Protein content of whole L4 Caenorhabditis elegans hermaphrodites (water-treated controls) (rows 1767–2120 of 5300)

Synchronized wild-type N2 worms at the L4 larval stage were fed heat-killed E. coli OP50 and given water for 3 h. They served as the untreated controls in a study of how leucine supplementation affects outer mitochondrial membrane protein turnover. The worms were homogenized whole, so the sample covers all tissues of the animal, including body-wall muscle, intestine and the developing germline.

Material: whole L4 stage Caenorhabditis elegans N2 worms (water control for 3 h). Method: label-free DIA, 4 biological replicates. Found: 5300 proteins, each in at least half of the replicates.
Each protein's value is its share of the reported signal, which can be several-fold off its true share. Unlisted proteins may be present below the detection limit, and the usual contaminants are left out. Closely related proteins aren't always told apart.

1767. H42K12.3	61 ppm
1768. K08C7.2 – Dimethylaniline monooxygenase	61 ppm
1769. C07A12.7b – GAT domain-containing protein	61 ppm
1770. C34G6.4a	61 ppm
1771. rap-1 – Ras-related protein Rap-1	61 ppm
1772. F49C5.11b – DUF281 domain-containing protein	61 ppm
1773. mppb-1 – Mitochondrial-processing peptidase subunit beta	61 ppm
1774. exc-4 – Chloride intracellular channel exc-4	60 ppm
1775. M04B2.4 – DAO domain-containing protein	60 ppm
1776. vem-1 – Protein vem-1	60 ppm
1777. C35A5.8	60 ppm
1778. T16G12.1 – Putative aminopeptidase-2	60 ppm
1779. C14C10.5a	60 ppm
1780. C03G6.15 – Cytochrome P450 family	60 ppm
1781. ZC443.6 – UDP-glucuronosyltransferase	60 ppm
1782. F27C1.6	60 ppm
1783. dcs-1 – m7GpppX diphosphatase	60 ppm
1784. mrg-1 – Mortality factor related protein 1	60 ppm
1785. tdo-2 – Tryptophan 2,3-dioxygenase	60 ppm
1786. dohh-1 – Deoxyhypusine hydroxylase	60 ppm
1787. tdp-1 – Tar DNA-binding protein homolog 1	60 ppm
1788. sart-3 – Spliceosome associated factor 3, U4/U6 recycling protein	60 ppm
1789. E01G4.4a	60 ppm
1790. B0416.5 – Uncharacterized protein B0416.5	60 ppm
1791. mrp-5 – Multidrug resistance-associated protein 5	59 ppm
1792. faah-4 – Monoglyceride lipase faah-4	59 ppm
1793. Y54H5A.1 – WD_REPEATS_REGION domain-containing protein	59 ppm
1794. mak-2 – MAP kinase-activated protein kinase mak-2	59 ppm
1795. F09F7.3 – DNA-directed RNA polymerase subunit beta	59 ppm
1796. K01A6.2a	59 ppm
1797. rnst-2 – Ribonuclease T2 protein rnst-2	59 ppm
1798. ZK1320.3 – Uncharacterized protein ZK1320.3	59 ppm
1799. chtb-1 – Chitin binding domain (ChtBD2) containing chtb-1	59 ppm
1800. C12D12.1a	59 ppm
1801. rrp-1 – Ribosomal RNA processing protein 1 homolog	59 ppm
1802. T25D3.2	59 ppm
1803. elo-2 – Long chain fatty acid elongase 2	59 ppm
1804. rol-6 – Cuticle collagen rol-6	59 ppm
1805. F26F4.1	59 ppm
1806. rsl-24D1 – Probable ribosome biogenesis protein RLP24	59 ppm
1807. pgl-3 – Guanyl-specific ribonuclease pgl-3	59 ppm
1808. Y53C12A.10 – DTW domain-containing protein	59 ppm
1809. dhfr-1 – Putative dihydrofolate reductase	59 ppm
1810. Y48C3A.10	59 ppm
1811. C16A3.4 – C2H2-type domain-containing protein	59 ppm
1812. T10E10.1 – Col_cuticle_N domain-containing protein	59 ppm
1813. Y48E1B.5	59 ppm
1814. F08G12.2 – WD_REPEATS_REGION domain-containing protein	59 ppm
1815. mrpl-18 – Large ribosomal subunit protein uL18m	58 ppm
1816. Y87G2A.19 – LITAF domain-containing protein	58 ppm
1817. Y51H7C.11 – Nucleolar protein 6	58 ppm
1818. F54E2.1	58 ppm
1819. npp-16 – Nuclear pore complex protein npp-16	58 ppm
1820. Y47H9C.5a	58 ppm
1821. F43C1.6	58 ppm
1822. Y54E10A.11 – E3 ubiquitin-protein ligase listerin	58 ppm
1823. him-1 – Structural maintenance of chromosomes protein 1	58 ppm
1824. hsr-9 – Protein hsr-9	58 ppm
1825. D2030.2a	58 ppm
1826. mtx-1 – Metaxin-1 homolog	58 ppm
1827. F44E5.4	58 ppm
1828. ZK1025.2	58 ppm
1829. M03F8.3a	58 ppm
1830. Y16B4A.2 – Carboxypeptidase	58 ppm
1831. gbf-1 – Golgi-specific brefeldin A-resistance guanine nucleotide exchange factor 1 homolog	58 ppm
1832. hrde-1 – Argonaute protein hrde-1	58 ppm
1833. C49C3.4a	58 ppm
1834. C14F5.3b	58 ppm
1835. C25F6.7a – BRICHOS domain-containing protein	58 ppm
1836. ZK686.2 – Putative ATP-dependent RNA helicase ZK686.2	58 ppm
1837. spt-5 – Transcription elongation factor SPT5	58 ppm
1838. M03A8.4	58 ppm
1839. C16C10.8 – Uncharacterized protein C16C10.8	58 ppm
1840. Y34D9A.1	57 ppm
1841. spot-1 – Putative methyltransferase spot-1	57 ppm
1842. F45D3.5	57 ppm
1843. cdo-1 – Cysteine dioxygenase 1	57 ppm
1844. bbln-1 – Bublin coiled-coil protein	57 ppm
1845. C16C10.4 – Probable histone deacetylase complex subunit SAP18	57 ppm
1846. T23G7.3 – G-patch domain-containing protein	57 ppm
1847. F55F10.1b – VWFA domain-containing protein	57 ppm
1848. R74.4a – J domain-containing protein	57 ppm
1849. B0238.10 – N-acetyltransferase domain-containing protein	57 ppm
1850. C01G8.6	57 ppm
1851. dnj-2 – DnaJ homolog dnj-2	57 ppm
1852. mup-4 – Transmembrane matrix receptor MUP-4	57 ppm
1853. C47A10.1	57 ppm
1854. dcn-1 – Defective in cullin neddylation protein 1	57 ppm
1855. F25B5.6 – Putative folylpolyglutamate synthase	57 ppm
1856. T04C10.2a – ENTH domain-containing protein	57 ppm
1857. W02D3.12	57 ppm
1858. col-71 – Cuticle collagen 71	57 ppm
1859. F37B1.1	57 ppm
1860. C34B2.7 – Succinate dehydrogenase [ubiquinone] flavoprotein subunit, mitochondrial	57 ppm
1861. M88.2	57 ppm
1862. fis-2 – FIS1-related protein fis-2	57 ppm
1863. C25A1.13 – L51_S25_CI-B8 domain-containing protein	56 ppm
1864. R06A10.2a	56 ppm
1865. F41G3.14 – RNase_PH domain-containing protein	56 ppm
1866. pro-1 – Pre-rRNA-processing protein pro-1	56 ppm
1867. C25A1.5 – Fatty acid 2-hydroxylase	56 ppm
1868. Y105E8A.9 – AP-1 complex subunit gamma	56 ppm
1869. R10H10.1 – Nfu_N domain-containing protein	56 ppm
1870. C09F9.2	56 ppm
1871. unc-57 – Endophilin-A homolog	56 ppm
1872. F30A10.6 – SAC domain-containing protein	56 ppm
1873. ZC262.8	56 ppm
1874. mab-7 – Protein male abnormal 7	56 ppm
1875. Y46G5A.19a – PABS domain-containing protein	56 ppm
1876. C35D10.6 – Aldo_ket_red domain-containing protein	56 ppm
1877. F59A2.6a – GRIP domain-containing protein	56 ppm
1878. D1054.15a – WD_REPEATS_REGION domain-containing protein	56 ppm
1879. F35E8.8	56 ppm
1880. Y46G5A.21 – PlsC domain-containing protein	56 ppm
1881. Y41D4B.11a	56 ppm
1882. dad-1 – Dolichyl-diphosphooligosaccharide--protein glycosyltransferase subunit dad-1	56 ppm
1883. gstk-1 – Glutathione S-transferase kappa 1	56 ppm
1884. Y41D4A.4a – Transmembrane 9 superfamily member	55 ppm
1885. F58B3.6	55 ppm
1886. mon-2 – Monensin-resistant homolog 2	55 ppm
1887. Y57A10A.11 – Col_cuticle_N domain-containing protein	55 ppm
1888. K03B8.6	55 ppm
1889. R148.5a – PID domain-containing protein	55 ppm
1890. Y47D3A.25	55 ppm
1891. C31H5.6a	55 ppm
1892. Y39C12A.1 – ANK_REP_REGION domain-containing protein	55 ppm
1893. Y57A10A.27	55 ppm
1894. ndx-4 – Bis(5'-nucleosyl)-tetraphosphatase [asymmetrical]	55 ppm
1895. F56C9.7	55 ppm
1896. C32F10.1a – Oxysterol-binding protein	55 ppm
1897. pcp-1 – Putative serine protease pcp-1	55 ppm
1898. Y39G10AR.20 – Tubulin-specific chaperone A	55 ppm
1899. cutc-1 – Copper homeostasis protein cutC homolog	55 ppm
1900. R186.3	55 ppm
1901. Y116A8C.32a – CCHC-type domain-containing protein	55 ppm
1902. trd-1 – Tetratricopeptide repeat-containing protein trd-1	55 ppm
1903. riok-2 – Serine/threonine-protein kinase RIO2	55 ppm
1904. tag-151 – Pre-rRNA-processing protein TSR1 homolog	55 ppm
1905. F54D1.6 – Uncharacterized protein F54D1.6	55 ppm
1906. dpy-13 – Cuticle collagen dpy-13	55 ppm
1907. W03F8.4	55 ppm
1908. F11A10.2 – Matrin-type domain-containing protein	55 ppm
1909. prmt-7 – Protein arginine N-methyltransferase 7	55 ppm
1910. C18B2.4 – GRAM domain-containing protein	55 ppm
1911. unc-85 – Probable histone chaperone asf-1	54 ppm
1912. C08B11.9 – Uncharacterized protein C08B11.9	54 ppm
1913. saps-1 – Serine/threonine-protein phosphatase 6 regulatory subunit	54 ppm
1914. Y71H2AM.4	54 ppm
1915. D2013.5 – Dynamin-type G domain-containing protein	54 ppm
1916. F44E2.4 – Uncharacterized protein F44E2.4	54 ppm
1917. C38C6.6	54 ppm
1918. npp-15 – Nuclear pore complex protein 15	54 ppm
1919. C25H3.7a	54 ppm
1920. ani-2 – Anillin-like protein 2	54 ppm
1921. H10E21.4	54 ppm
1922. D2085.3 – W2 domain-containing protein	54 ppm
1923. bli-4 – Endoprotease bli-4	54 ppm
1924. lbp-4 – Fatty acid-binding protein homolog 4	54 ppm
1925. D1044.1 – Uncharacterized kinase-like protein D1044.1	54 ppm
1926. cpna-1 – Copine family protein 1	54 ppm
1927. cdk-1 – Cyclin-dependent kinase 1	54 ppm
1928. F44G4.1 – Brix domain-containing protein F44G4.1	54 ppm
1929. tbcb-1 – Tubulin-specific chaperone B	54 ppm
1930. M01B12.3 – Actin-related protein 2\/3 complex subunit 5	54 ppm
1931. C01F6.5 – FoP_duplication domain-containing protein	54 ppm
1932. clpp-1 – ATP-dependent Clp protease proteolytic subunit 1, mitochondrial	54 ppm
1933. F18C5.3 – DRIM domain-containing protein	53 ppm
1934. T03D8.6a	53 ppm
1935. T07C4.9a – Annexin	53 ppm
1936. pat-3 – Integrin beta pat-3	53 ppm
1937. strl-1 – Steroidogenic acute regulatory-like protein 1	53 ppm
1938. Y38A10A.7 – N-acetyltransferase domain-containing protein	53 ppm
1939. rab-10 – Ras-related protein Rab-10	53 ppm
1940. egal-1 – Egalitarian protein homolog	53 ppm
1941. rhi-1 – Probable rho GDP-dissociation inhibitor	53 ppm
1942. F55F8.2a	53 ppm
1943. R04B5.5 – PKS_ER domain-containing protein	53 ppm
1944. M05D6.5a – HIG1 domain-containing protein	53 ppm
1945. Y75B8A.20 – Ground-like domain-containing protein	53 ppm
1946. czw-1 – Centromere/kinetochore protein zw10 homolog	53 ppm
1947. Y69H2.7a	53 ppm
1948. T21E8.1a	53 ppm
1949. wdr-46 – WD repeat-containing protein 46	53 ppm
1950. mrps-31 – Small ribosomal subunit protein mS31	53 ppm
1951. ddi-1 – Protein DDI1 homolog 1	53 ppm
1952. sel-11 – E3 ubiquitin-protein ligase hrd-1	53 ppm
1953. immt-2 – MICOS complex subunit MIC60-2	53 ppm
1954. C26B9.5	53 ppm
1955. C50D2.9 – PKS_AT domain-containing protein	53 ppm
1956. mec-7 – Tubulin beta-1 chain	53 ppm
1957. jmjc-1 – Bifunctional lysine-specific demethylase and histidyl-hydroxylase NO66	52 ppm
1958. F53F4.5a – Dimethylaniline monooxygenase	52 ppm
1959. M88.7	52 ppm
1960. T13B5.3	52 ppm
1961. tps-2 – Alpha,alpha-trehalose-phosphate synthase [UDP-forming] 2	52 ppm
1962. F25H5.6	52 ppm
1963. T02C12.1	52 ppm
1964. F44E2.6 – Probable methionine-R-sulfoxide reductase B	52 ppm
1965. ufd-2 – Ubiquitin conjugation factor E4 ufd-2	52 ppm
1966. F10E7.6	52 ppm
1967. T25B9.1 – Aminotran_1_2 domain-containing protein	52 ppm
1968. gck-3 – Germinal center kinase 3	52 ppm
1969. F25B5.7a	52 ppm
1970. mlt-10 – Molting protein mlt-10	52 ppm
1971. prmt-5 – Protein arginine N-methyltransferase 5	52 ppm
1972. R06A4.4a – Importin N-terminal domain-containing protein	52 ppm
1973. C17C3.1a	52 ppm
1974. ptc-3 – Protein patched homolog 3	52 ppm
1975. ubxn-3 – UBX domain-containing protein 3	52 ppm
1976. W04G3.5 – Pribosyltran_N domain-containing protein	52 ppm
1977. wago-1 – Argonaute protein wago-1	52 ppm
1978. tnc-2 – Troponin C, isoform 2	52 ppm
1979. hex-1 – Beta-hexosaminidase A	52 ppm
1980. F15A2.1a – Col_cuticle_N domain-containing protein	52 ppm
1981. lip-1 – Dual specificity protein phosphatase lip-1	51 ppm
1982. C07G1.5	51 ppm
1983. ZC262.2 – Uncharacterized protein ZC262.2	51 ppm
1984. C55F2.1b – MGS domain-containing protein	51 ppm
1985. T23F6.4a	51 ppm
1986. T08B2.5a	51 ppm
1987. ZC518.3a – Endo\/exonuclease\/phosphatase domain-containing protein	51 ppm
1988. mrpl-35 – Large ribosomal subunit protein bL35m	51 ppm
1989. F37C12.13a	51 ppm
1990. M01D7.2a – Secretory carrier-associated membrane protein	51 ppm
1991. F55D12.2a – CRAL-TRIO domain-containing protein	51 ppm
1992. rde-12 – DEAD-box ATP-dependent RNA helicase rde-12	51 ppm
1993. D1014.3a	51 ppm
1994. zyg-9 – Zygote defective protein 9	51 ppm
1995. C26E6.11 – Corrinoid adenosyltransferase	51 ppm
1996. F52H2.6a – Diminuto-like protein	51 ppm
1997. ckb-2 – Choline kinase B2	51 ppm
1998. pps-1 – Bifunctional 3'-phosphoadenosine 5'-phosphosulfate synthase pps-1	51 ppm
1999. M05D6.6	51 ppm
2000. F47B7.2b – Sulfhydryl oxidase	51 ppm
2001. F32D8.5a	51 ppm
2002. gop-3 – SAM50-like protein gop-3	51 ppm
2003. znf-593 – Zinc finger protein 593 homolog	50 ppm
2004. Y73F4A.1 – DOMON domain-containing protein Y73F4A.1	50 ppm
2005. B0024.11 – Putative pseudouridine synthase B0024.11	50 ppm
2006. Y38E10A.22a	50 ppm
2007. ZK1127.5 – Probable RNA 3'-terminal phosphate cyclase-like protein	50 ppm
2008. Y104H12BR.1a	50 ppm
2009. F54C9.6	50 ppm
2010. H24K24.4a – RRM domain-containing protein	50 ppm
2011. T27F7.3 – SUI1 domain-containing protein	50 ppm
2012. Y73E7A.2	50 ppm
2013. F54D5.12 – FAD-binding PCMH-type domain-containing protein	50 ppm
2014. Y23H5B.6a – RNA helicase	50 ppm
2015. H03E18.1	50 ppm
2016. ZK228.3 – Acetyltransf_18 domain-containing protein	50 ppm
2017. sto-4 – Stomatin-4	50 ppm
2018. C26C6.9 – GOLD domain-containing protein	50 ppm
2019. R12C12.5	50 ppm
2020. C05D2.4a	50 ppm
2021. ctg-1 – Protein ctg-1	50 ppm
2022. C46C2.2 – MFS domain-containing protein	50 ppm
2023. F42H10.6 – Putative esterase F42H10.6	50 ppm
2024. rpb-8 – Probable DNA-directed RNA polymerases I, II, and III subunit RPABC3	50 ppm
2025. M02D8.4 – Glutamine amidotransferase type-2 domain-containing protein	50 ppm
2026. F57A10.3	50 ppm
2027. R07E5.10 – MYND-type domain-containing protein	50 ppm
2028. pmk-1 – Mitogen-activated protein kinase pmk-1	50 ppm
2029. W08E3.2 – Btz domain-containing protein	49 ppm
2030. lias-1 – Lipoyl synthase, mitochondrial	49 ppm
2031. Y113G7A.4a	49 ppm
2032. Y62E10A.6 – NADPH:adrenodoxin oxidoreductase, mitochondrial	49 ppm
2033. Y106G6H.8	49 ppm
2034. M142.5a – AD domain-containing protein	49 ppm
2035. T03G6.1 – Acetyltransf_18 domain-containing protein	49 ppm
2036. glod-4 – Glyoxalase 1	49 ppm
2037. C15H11.4	49 ppm
2038. ptp-2 – Tyrosine-protein phosphatase non-receptor type ptp-2	49 ppm
2039. ggtb-1 – Probable geranylgeranyl transferase type-2 subunit beta	49 ppm
2040. C14F11.4a	49 ppm
2041. C24A11.8a – FERM domain-containing protein	49 ppm
2042. acl-2 – Putative 1-acyl-sn-glycerol-3-phosphate acyltransferase acl-2	49 ppm
2043. F40C5.3 – Ground-like domain-containing protein	49 ppm
2044. C36A4.5	49 ppm
2045. dhp-1 – Dihydropyrimidinase 1	49 ppm
2046. F09E5.2	49 ppm
2047. coq-6 – Ubiquinone biosynthesis monooxygenase COQ6, mitochondrial	49 ppm
2048. Y17G7B.5a – DNA helicase	49 ppm
2049. Y59A8B.6	49 ppm
2050. T08A9.9 – Saposin B-type domain-containing protein	49 ppm
2051. B0035.15 – Uncharacterized protein B0035.15	49 ppm
2052. F58G6.7	49 ppm
2053. K09F5.3 – Saposin B-type domain-containing protein	49 ppm
2054. F21D5.1 – Phosphoacetylglucosamine mutase	49 ppm
2055. syx-5 – Putative syntaxin-5	49 ppm
2056. spr-2 – Suppressor of presenilin-2	49 ppm
2057. C50F4.16 – Nudix hydrolase domain-containing protein	48 ppm
2058. Y59E9AL.7 – t-SNARE coiled-coil homology domain-containing protein	48 ppm
2059. R05D8.8	48 ppm
2060. F23B12.7 – Uncharacterized protein F23B12.7	48 ppm
2061. C49A9.9a	48 ppm
2062. T07C4.3a	48 ppm
2063. sptl-2 – Serine palmitoyltransferase 2	48 ppm
2064. ZC410.10	48 ppm
2065. K02B12.7 – Arf-GAP domain-containing protein	48 ppm
2066. C46F4.2a – long-chain-fatty-acid-CoA ligase	48 ppm
2067. T06A4.3a – ShKT domain-containing protein	48 ppm
2068. Y53H1B.2	48 ppm
2069. T19B10.1 – Cytochrome P450 family	48 ppm
2070. hmgs-1 – Hydroxymethylglutaryl-CoA synthase	48 ppm
2071. Y54F10AR.1	48 ppm
2072. T04B8.5a	48 ppm
2073. F52E4.6	48 ppm
2074. E01G4.1a – Rab-GAP TBC domain-containing protein	48 ppm
2075. Y60A3A.13c – FDX-ACB domain-containing protein	48 ppm
2076. odr-4 – Odorant response abnormal protein 4	48 ppm
2077. C06G1.4	48 ppm
2078. E02H1.8	48 ppm
2079. Y40B10A.2a	48 ppm
2080. T19B4.2	48 ppm
2081. unc-33 – Protein unc-33	48 ppm
2082. M01F1.4a	48 ppm
2083. C05D12.3a	48 ppm
2084. mcm-4 – DNA replication licensing factor mcm-4	48 ppm
2085. mdt-15 – Mediator of RNA polymerase II transcription subunit 15	48 ppm
2086. mpk-1 – Mitogen-activated protein kinase mpk-1	48 ppm
2087. K07G5.6	48 ppm
2088. F07E5.5	48 ppm
2089. dpf-6 – Dipeptidyl peptidase family member 6	48 ppm
2090. Y37D8A.23a	47 ppm
2091. W08A12.1c – AAA_28 domain-containing protein	47 ppm
2092. kmo-1 – Kynurenine 3-monooxygenase	47 ppm
2093. Y54G11A.7	47 ppm
2094. T20G5.9 – Mago-bind domain-containing protein	47 ppm
2095. F56A4.2 – C-type lectin domain-containing protein	47 ppm
2096. spd-5 – Spindle-defective protein 5	47 ppm
2097. ttn-1 – Titin homolog	47 ppm
2098. T20B12.3 – Uncharacterized protein T20B12.3	47 ppm
2099. D2092.4 – Thioredoxin domain-containing protein	47 ppm
2100. R119.3	47 ppm
2101. M01D7.4a – GHMP_kinases_C domain-containing protein	47 ppm
2102. T07C4.4 – Saposin B-type domain-containing protein	47 ppm
2103. D2045.2	47 ppm
2104. nasp-1 – Protein NASP homolog 1	47 ppm
2105. ula-1 – NEDD8-activating enzyme E1 regulatory subunit	47 ppm
2106. tac-1 – Transforming acid coiled-coil-containing protein 1	47 ppm
2107. ZK185.3	47 ppm
2108. Y87G2A.9 – UBIQUITIN_CONJUGAT_2 domain-containing protein	47 ppm
2109. C10G8.8a	47 ppm
2110. cwc-15 – Spliceosome-associated protein CWC15 homolog	47 ppm
2111. W05B5.1a	47 ppm
2112. T21B6.3 – Apple domain-containing protein	47 ppm
2113. ncs-2 – Neuronal calcium sensor 2	47 ppm
2114. W01A11.1a – Epoxide hydrolase	47 ppm
2115. F55F8.3 – Periodic tryptophan protein 2 homolog	47 ppm
2116. cah-3 – Putative carbonic anhydrase 3	47 ppm
2117. T01D1.3	46 ppm
2118. ZK40.1 – PlsC domain-containing protein	46 ppm
2119. F52C9.3 – Uncharacterized protein F52C9.3	46 ppm
2120. F13B12.1 – IWS1-like protein	46 ppm